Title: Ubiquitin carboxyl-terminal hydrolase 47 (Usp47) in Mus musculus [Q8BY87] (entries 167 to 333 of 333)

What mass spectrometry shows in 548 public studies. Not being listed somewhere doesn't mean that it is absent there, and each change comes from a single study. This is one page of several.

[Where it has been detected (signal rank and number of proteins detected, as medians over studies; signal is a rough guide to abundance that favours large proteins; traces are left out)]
frontal cortex: no. 2300 of 5400 (2 studies, 2000 to 2600)
abscess interface (Mus musculus with Staphylococcus aureus): no. 1500 of 2200 (1 study)
intestinal organoids: no. 2300 of 5300 (2 studies, 2000 to 2600)
peritoneal exudate cells: no. 2200 of 4700 (1 study)
thymus: no. 2800 of 7800 (3 studies, 1800 to 2900)
colon: no. 2500 of 6100 (6 studies, 1200 to 3100)
Paneth cells (Mus musculus with Salmonella enterica): no. 2200 of 4600 (1 study)
large intestine: no. 2700 of 7300 (1 study)
macrophages: no. 2400 of 5500 (2 studies, 1300 to 3400)
leukemia stem cells: no. 2500 of 6100 (2 studies, 1800 to 3300)
heart infarct border zone: no. 1700 of 2900 (1 study)
gastric epithelial cells: no. 2100 of 4400 (1 study)
spinal cord macrophages: no. 3000 of 8400 (1 study)
Hoxb8-FL cells: no. 1700 of 2600 (1 study)
cortical cultures: no. 2100 of 4200 (1 study)
bone marrow pro/pre-B cells: no. 2100 of 4200 (1 study)
CD8+ T cells: no. 2700 of 6600 (13 studies, middle half 1800 to 3100)
embryonic stem cells: no. 2400 of 5100 (22 studies, middle half 2100 to 2800)
C2C12 myotubes: no. 2000 of 3800 (3 studies, 1700 to 3100)
spleen B cells: no. 2500 of 5900 (2 studies, 2400 to 2700)
heart: no. 2200 of 4400 (20 studies, middle half 1900 to 2900)
Hoxb8-derived macrophages: no. 2400 of 5100 (2 studies, 2100 to 2700)
nucleus accumbens: no. 2500 of 5400 (1 study)
astrocytes: no. 2800 of 6800 (2 studies, 1900 to 3700)
intestine: no. 3000 of 7600 (3 studies, 1400 to 3400)
cortico-hippocampal neurons: no. 2100 of 3800 (1 study)
GT1-7 cells: no. 2100 of 3700 (1 study)
small intestine epithelium: no. 2200 of 4200 (2 studies, 1600 to 2900)
calvarial osteoblasts: no. 2400 of 4800 (1 study)
gonadal adipose tissue: no. 2800 of 6400 (1 study)
IMG microglial cells: no. 3100 of 7700 (2 studies, 2800 to 3400)
colon (Mus musculus with Citrobacter rodentium): no. 2400 of 4700 (1 study)
CD4+ T cells: no. 3000 of 7100 (7 studies, 1200 to 3800)
tendon: no. 2200 of 3600 (1 study)
sperm: no. 2400 of 4600 (2 studies, 2100 to 2700)
cecum: no. 2300 of 4200 (1 study)
sciatic nerve: no. 2700 of 5500 (6 studies, 1400 to 3200)
immortalized bone marrow-derived macrophages: no. 2600 of 5400 (2 studies, 1800 to 3500)
forearm bone: no. 2900 of 6400 (1 study)
subcutaneous adipose tissue: no. 2900 of 6200 (2 studies, 2000 to 3800)
small cell lung cancer cells: no. 2800 of 5700 (1 study)
left ventricle: no. 2600 of 4900 (4 studies, 1800 to 3200)
thoracic aorta: no. 3300 of 7900 (1 study)
immortalized macrophages: no. 2600 of 4900 (1 study)
cultured microglia: no. 3100 of 7000 (1 study)
right ventricle: no. 2600 of 4900 (3 studies, 1800 to 2800)
bone marrow inflammatory monocytes: no. 3100 of 6700 (1 study)
cortex: no. 2800 of 5400 (2 studies, 2600 to 3000)
calvaria: no. 2600 of 4600 (1 study)
blood myeloid cells: no. 3000 of 6000 (1 study)
dentate gyrus: no. 2600 of 4700 (1 study)
granulosa cells: no. 2200 of 3200 (1 study)
femur: no. 3000 of 6200 (1 study)
morula: no. 2500 of 4300 (2 studies, 2100 to 2900)
visceral adipose tissue: no. 3100 of 6300 (2 studies, 2400 to 3700)
hepatoma cells: no. 3600 of 8600 (1 study)
pluripotent stem cells: no. 3200 of 7000 (1 study)
RAW264.7 cells: no. 2800 of 5100 (4 studies, 1400 to 3400)
hematopoietic progenitor cells: no. 3200 of 6600 (1 study)
adipose tissue: no. 3200 of 6500 (1 study)
gonadal white adipocytes: no. 3500 of 7600 (1 study)
epididymal white adipose tissue: no. 3000 of 5500 (4 studies, 2500 to 3900)
peritoneal macrophages: no. 3300 of 6800 (1 study)
Hoxb8-derived neutrophils: no. 2500 of 3900 (1 study)
stomach: no. 3500 of 7700 (3 studies, 2900 to 3500)
kidney glomerulus: no. 3800 of 8800 (1 study)
mIMCD-3 cells: no. 2900 of 5100 (2 studies, 2800 to 2900)
pelvis: no. 3200 of 6100 (1 study)
pancreatic cancer cells: no. 3400 of 7100 (1 study)
cerebellum: no. 3300 of 6600 (5 studies, 2100 to 3700)
pancreatic cancer organoids: no. 3000 of 5100 (1 study)
Hoxb8 progenitor cells: no. 2900 of 4800 (1 study)
brain endothelial cells: no. 3400 of 6400 (2 studies, 3200 to 3500)
J774A.1 cells: no. 3300 of 5900 (1 study)
BV-2 cells: no. 3300 of 6200 (3 studies, 3300 to 3500)
MEF cells: no. 3100 of 5100 (1 study)
intestinal epithelial cells: no. 3700 of 7300 (1 study)
hypothalamus: no. 3500 of 6700 (4 studies, 3000 to 3800)
forebrain excitatory neurons: no. 3000 of 4700 (1 study)
brown adipose tissue: no. 3000 of 4700 (5 studies, 830 to 3900)
CLU177 cells: no. 2800 of 4100 (1 study)
BMA3.1A7 cells: no. 3300 of 5500 (1 study)
glomerulus: no. 3800 of 7200 (2 studies, 2000 to 5700)
cancer-associated fibroblasts: no. 3400 of 5500 (1 study)
subcutaneous white adipose tissue: no. 3600 of 6100 (3 studies, 3100 to 3700)
CGR8 cells: no. 3600 of 6000 (1 study)
blastocyst: no. 3400 of 5200 (2 studies, 2900 to 3800)
colon epithelium (Mus musculus with Citrobacter rodentium): no. 3800 of 6300 (1 study)
microglia: no. 3900 of 6600 (6 studies, 2900 to 4900)
splenic red pulp macrophages: no. 4300 of 6400 (1 study)
kidney tubules: no. 4400 of 6600 (1 study)

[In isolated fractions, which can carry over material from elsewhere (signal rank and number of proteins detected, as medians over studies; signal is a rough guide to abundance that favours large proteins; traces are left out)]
gastrocnemius muscle, soluble fraction: no. 190 of 4300 (1 study)
primary myoblasts, cytoplasm: no. 200 of 3800 (1 study)
frontal cortex, synaptosomes: no. 470 of 3000 (1 study)
embryonic fibroblasts, cytoplasm: no. 460 of 2000 (1 study)
pancreas, soluble fraction: no. 660 of 4000 (1 study)
skeletal muscle, cytosol: no. 440 of 1500 (1 study)
C2C12 cells, cytoplasm: no. 1000 of 6900 (1 study)
brain endothelial cells, extracellular vesicles: no. 1000 of 4900 (1 study)
bone marrow, cytoplasm: no. 1300 of 7300 (1 study)
hippocampus, cytosol: no. 1300 of 7800 (1 study)
heart left ventricle, soluble fraction: no. 1200 of 5500 (1 study)
inferior colliculus, synaptosome-enriched P2 fraction: no. 1100 of 4700 (1 study)
cerebral cortex, cytosol: no. 1600 of 8200 (1 study)
liver, cytoplasm: no. 1400 of 6600 (1 study)
cerebral cortex, synaptoneurosomes: no. 1600 of 8600 (1 study)
liver, post-nuclear supernatant: no. 1100 of 3800 (1 study)
mesothelial cells, cytosol: no. 1200 of 4200 (1 study)

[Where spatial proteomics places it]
cytosol: E14TG2a cells
cytoplasm: liver

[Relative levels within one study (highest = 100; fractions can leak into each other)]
MII oocytes 100, late 1-cell embryo 100, late 2-cell embryo 98, 4-cell embryo 92, down to blastocyst 44
BV-2 cells 100, cultured microglia 95, microglia 26
skeletal muscle 100, small intestine 68, liver 66, bone marrow 62, down to heart 42
paw skin 100, dorsal spinal cord 10, dorsal root ganglion 6, sciatic nerve 4
fractions of neural stem cells: cytosol 100, whole 51, nucleus 8
fractions of 4T1 cells: large extracellular vesicles 100, blebbisomes 94, small extracellular vesicles 84, motile vesicles 28, down to 2800 g pellet 26

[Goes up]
activated vs naive [primary B cells from mouse lymph nodes]: 1.6× (n=3)
TLR9 ligand added vs none, in wild-type B cells stimulated with anti-IgM and anti-CD40 [splenic CD23+ B cells from mice, purified and stimulated in vitro]: 1.4× (n=4)
TLR9 ligand added vs none, in Rock1 knockout B cells stimulated with anti-IgM and anti-CD40 [splenic CD23+ B cells from mice, purified and stimulated in vitro]: 1.4× (n=4)
anti-CD40 + IL-4 (40 h) vs naive [B cells purified from lymph nodes of adult C57BL/6 mice]: 1.7× (n=3)
anti-IgM + anti-CD40 (40 h) vs naive [B cells purified from lymph nodes of adult C57BL/6 mice]: 1.5× (n=3)
anti-IgM + anti-CD40 + IL-4 (40 h) vs naive [B cells purified from lymph nodes of adult C57BL/6 mice]: 1.6× (n=3)
serum/LIF steady state vs 2iL ground state [mouse E14Tg2a embryonic stem cells]: 1.7× (n=3)
epiblast-like stem cells (72 h) vs 2iL ground state [mouse E14Tg2a embryonic stem cells]: 1.5× (n=3)
2iL to serum/LIF for 1 day vs 2iL [mouse E14Tg2a embryonic stem cells]: 1.6× (n=3)
120 h vs 0 h [mouse embryonic stem cell-derived gastruloids]: 1.6× (n=3)
medium from Atg7 knockout adipocytes vs medium from wild type adipocytes, both on high-fat diet [medium conditioned for 24 h by gonadal white adipose tissue adipocytes from high-fat-diet-fed mice]: 1.6× (n=4)
ethanol vs untreated, in wild-type cells [mouse kidney medullary (KM) cells]: 2.5× (n=3)
ethanol vs untreated, in Bbs4 knockout cells [mouse kidney medullary (KM) cells]: 2.7× (n=3)
valinomycin with oleic acid vs valinomycin alone [mouse NIH-3T3 fibroblasts]: quantified only in Valinomycin + oleic acid (n=3)
postnatal day 5 vs day 2 [oocytes isolated from mouse ovaries]: 1.8× (n=6)
24 h 2D culture of primary hepatocytes vs whole liver [primary hepatocytes isolated from liver of adult male C57BL/6NTac mice and 2D-cultured vs liver of adult male C57BL/6NTac mice]: 1.8× (n=8)

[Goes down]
4 weeks vs 1 week of age [brain of C57BL/6J mice]: 1.5× (n=9)
sorafenib vs DMSO [C2C12 mouse myotubes]: 2.5× (n=3)
wild-type C. rodentium-attached cells (6 dpi) vs uninfected [EpCAM+ colonic epithelial cells sorted from distal colon of C57BL/6 mice]: 1.4× (n=3)
CRM12 C. rodentium-attached cells (6 dpi) vs uninfected [EpCAM+ colonic epithelial cells sorted from distal colon of C57BL/6 mice]: 1.6× (n=3)
C. rodentium-attached vs non-attached cells, CRM12 infection at 6 dpi [EpCAM+ colonic epithelial cells sorted from distal colon of C57BL/6 mice]: 1.3× (n=3)
CYLD-deficient vs wild-type, day 3 of reprogramming [mouse embryonic fibroblasts and early iPSC colonies during reprogramming with Yamanaka factors]: 1.7× (n=3)
CYLD-deficient vs wild-type, day 4 of reprogramming [mouse embryonic fibroblasts and early iPSC colonies during reprogramming with Yamanaka factors]: 1.8× (n=3)
6-AN/Cys@ZIF-8 (24 h) vs untreated [mouse Hepa1-6 hepatoma cells]: 1.6× (n=4)
IgE and IL-4 vs untreated [cultured primary mouse mast cells]: 1.5× (n=4)
osmotic stress (sucrose 450 mosm/L, 24 h) vs control medium, both mock transfected [mouse embryonic fibroblast (MEF) cells]: 1.7× (n=5)
postnatal day 15 vs day 10 [oocytes isolated from mouse ovaries]: 1.8× (n=6)

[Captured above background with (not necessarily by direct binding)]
R3 peptide pull-down vs A3 control peptide pull-down [pull-downs with biotinylated peptides from sciatic nerve axoplasm of mice]: quantified only in R3 peptide (n=3)
R4 peptide pull-down vs N4 control peptide pull-down [pull-downs with biotinylated peptides from sciatic nerve axoplasm of mice]: quantified only in R4 peptide (n=3)
Anxa1-Cre APEX2 pull-down vs Cre-negative control, Lrrk2 G2019S vehicle [streptavidin pull-downs of APEX2-biotinylated proteins from the substantia nigra pars compacta of adult mice with Anxa1-Cre-targeted dopamine neurons]: quantified only in G2019S vehicle (n=3)

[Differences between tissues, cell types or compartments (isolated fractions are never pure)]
MoVes vs small EVs [extracellular vesicles from mouse 4T1 breast cancer cells]: 2.6× lower (n=3)
MoVes vs large EVs [extracellular vesicles from mouse 4T1 breast cancer cells]: 3.9× lower (n=3)
distal vs proximal colon epithelium [Mus musculus]: 1.7× lower (n=4)
dorsal spinal cord vs dorsal root ganglia [Mus musculus]: 1.7× higher (n=6)
BFP-positive vs reporter-negative cells [FACS-sorted cells from mouse embryonic stem cell-derived gastruloids]: 1.7× lower (n=3)
liver vs brain [Mus musculus]: 1.4× higher (n=2)
liver vs brain [Mus musculus]: 1.5× higher (n=2)
nucleus vs whole cell input [mouse neural stem cells]: 6.1× lower (n=4)
nucleus vs cytosol [mouse neural stem cells]: 12× lower (n=4)
outer nuclear layer vs photoreceptor segments, in control mice [Mus musculus]: 1.7× lower (n=6)
TIS vs parental cell lysate [Mus musculus T-cell blasts]: 3.4× higher (n=3)
tendon vs central muscle [soleus muscle of mice, dissected into parts]: 2.4× lower (n=4)
tendon vs muscle-tendon junction [soleus muscle of mice, dissected into parts]: 2.6× lower (n=4)

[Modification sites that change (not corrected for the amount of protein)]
S832 phosphorylation (Q8BY87): dexamethasone vs untreated, both insulin-stimulated [mouse 3T3-L1 adipocytes differentiated in culture]: 1.8× lower (n=4)
S832 phosphorylation (Q8BY87): dexamethasone vs untreated, both unstimulated [mouse 3T3-L1 adipocytes differentiated in culture]: 2× lower (n=4)
S849 phosphorylation (Q8BY87): high KCl (56 mM, 5 min) vs low KCl (5.6 mM, 5 min) [cultured hippocampal neurons from mouse embryos (DIV21)]: 1.9× higher (n=4)
S868 phosphorylation (Q8BY87): pilocarpine-induced status epilepticus vs mock treatment, both 4 h after, diazepam given to both [hippocampus of adult male C57BL/6N mice]: 1.6× lower (n=4)
S911 phosphorylation (Q8BY87): HBSS starvation (1 h) vs fed DMEM, in ULK1-re-expressing cells [ULK1/ULK2 double knockout mouse embryonic fibroblasts]: 1.6× higher (n=5)
S934 phosphorylation (Q8BY87): JAK2 V617F vs wild-type JAK2, both untreated [mouse Ba/F3 pro-B cells expressing JAK2]: 2.4× higher (n=4)
S934 phosphorylation (Q8BY87): human ULK1 re-expression vs vector control, both starved in HBSS [ULK1/ULK2 double knockout mouse embryonic fibroblasts]: 1.9× lower (n=5)
T877 phosphorylation (Q8BY87): human ULK1 re-expression vs vector control, both starved in HBSS [ULK1/ULK2 double knockout mouse embryonic fibroblasts]: 8.2× higher (n=5)